Macaca fascicularis A0A2K5UDR7 – Endoplasmic reticulum resident protein 29

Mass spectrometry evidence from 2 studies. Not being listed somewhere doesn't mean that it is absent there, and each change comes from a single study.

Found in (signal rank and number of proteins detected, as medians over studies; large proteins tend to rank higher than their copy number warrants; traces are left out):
* spinal cord | rank 620 of 5200 (1 study)
* cerebral cortex | rank 1400 of 5300 (1 study)

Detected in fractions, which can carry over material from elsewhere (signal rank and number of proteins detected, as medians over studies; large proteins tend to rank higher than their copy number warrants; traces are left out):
* cerebral cortex, synaptosomes | rank 390 of 7900 (1 study)